Title: Si:dkeyp-121d4.3 (si:dkeyp-121d4.3) in Danio rerio

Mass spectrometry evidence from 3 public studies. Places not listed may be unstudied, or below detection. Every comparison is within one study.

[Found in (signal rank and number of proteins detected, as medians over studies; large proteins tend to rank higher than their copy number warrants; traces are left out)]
embryo | #2600 of 7700 (1 study)
PAC2 cells | #2500 of 6400 (1 study)
larva | #4000 of 6000 (1 study)